Nuclear cap-binding protein subunit 2 (CBC2) in Saccharomyces cerevisiae [Q08920]

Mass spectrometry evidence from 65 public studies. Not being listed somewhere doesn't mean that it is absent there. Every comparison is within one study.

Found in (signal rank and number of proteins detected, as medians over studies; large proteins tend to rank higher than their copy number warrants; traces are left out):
* cultured cells — rank 1200 of 3400 (61 studies, middle half 920 to 1500)
* meiotic cells — rank 1500 of 2600 (1 study)

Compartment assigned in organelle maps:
* nucleus — yeast cells

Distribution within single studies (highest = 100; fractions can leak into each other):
* fractions of cultured cells: whole 100, crude membranes 37, ER membranes, Rtn1 immunoisolation 18, carbonate-washed membranes 12
* fractions of cultured cells: 100 kDa filter retentate 100, 30 kDa filter retentate 55, 50 kDa filter retentate 36
* fractions of cultured cells: cytosol 100, 78,000 g pellet 77, 1,000 g pellet 76, 3,000 g pellet 59, down to 6,000 g pellet 47

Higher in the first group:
* 10 h vs 0 h in sporulation medium [diploid SK1 budding yeast cells]: 1.9x (n=3)

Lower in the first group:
* ndt80 deletion vs wild type, both at 10 h in sporulation medium [diploid SK1 budding yeast cells]: 1.9x (n=3)

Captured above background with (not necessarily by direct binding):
* Lsm1-TAP pull-down vs total extract [TAP-tag purifications from Saccharomyces cerevisiae cells vs total protein extract of Saccharomyces cerevisiae cells]: quantified only in Lsm1 pull-down (n=3)
* Lsm7-TAP pull-down vs total extract [TAP-tag purifications from Saccharomyces cerevisiae cells vs total protein extract of Saccharomyces cerevisiae cells]: quantified only in Lsm7 pull-down (n=3)
* FLAG-tagged Jlp2 pull-down vs HA-tagged Jlp2 control [anti-FLAG pull-downs from Saccharomyces cerevisiae cells]: 8.6x (n=4)

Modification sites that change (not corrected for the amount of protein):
* S2 phosphorylation (Q08920): rapamycin for 1 h vs untreated, in npr1 deletion cells [Saccharomyces cerevisiae cells grown in synthetic dextrose complete medium]: 1.5x lower (n=3)